**CELE_M57.2 (Geranylgeranyl transferase type-2 subunit alpha), Caenorhabditis elegans**

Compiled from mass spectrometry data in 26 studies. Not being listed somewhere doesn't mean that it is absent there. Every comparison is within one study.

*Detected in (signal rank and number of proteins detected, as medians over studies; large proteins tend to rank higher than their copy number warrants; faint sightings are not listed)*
  embryo	no. 490 of 1900 (1 study)
  whole animal	no. 1100 of 4700 (4 studies, 470 to 1600)
  dauer larva	no. 970 of 3100 (1 study)
  whole body	no. 1300 of 4700 (7 studies, 530 to 1800)
  young adult	no. 1400 of 5200 (2 studies, 1200 to 1600)
  whole worm	no. 760 of 1400 (1 study)
  larva	no. 1200 of 3300 (1 study)
  whole organism	no. 1400 of 4100 (6 studies, 1300 to 1900)
  adult worm	no. 1100 of 1900 (1 study)

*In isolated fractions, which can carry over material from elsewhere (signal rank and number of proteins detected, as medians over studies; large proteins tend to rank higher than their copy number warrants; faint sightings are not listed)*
  whole-animal lysate, soluble fraction	no. 960 of 4000 (1 study)
  whole animal, insoluble fraction	no. 960 of 3900 (1 study)

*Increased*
  single whole adult Caenorhabditis elegans worms; adult day 10 vs adult day 1: 2.4× (n=10)
  single whole adult Caenorhabditis elegans worms; adult day 5 vs adult day 1: 2.5× (n=11)
  insoluble protein aggregates from Caenorhabditis elegans; day 6 vs day 0, wild type: 1.6× (n=3)
  whole adult Caenorhabditis elegans worms fed E. coli HT115; adult day 12 vs adult day 2, both control RNAi: 1.5× (n=5)

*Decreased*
  whole day 5 adult Caenorhabditis elegans worms; rpn-6 RNAi vs empty vector RNAi: quantified only in Vector RNAi (n=3)

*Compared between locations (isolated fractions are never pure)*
  Caenorhabditis elegans; gonad vs intestine, tissue pooled from five worms: 5.7× higher (n=4)